**LOC100784239 – 3-hydroxyisobutyrate dehydrogenase-like 1, mitochondrial, Glycine max**

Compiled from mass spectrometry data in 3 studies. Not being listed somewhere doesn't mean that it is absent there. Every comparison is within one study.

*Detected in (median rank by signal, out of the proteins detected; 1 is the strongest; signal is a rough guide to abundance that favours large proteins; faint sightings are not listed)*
• leaf | #2000 of 7200 (1 study)
• seed | #1800 of 3500 (1 study)
• alternative protein food | #2400 of 4300 (1 study)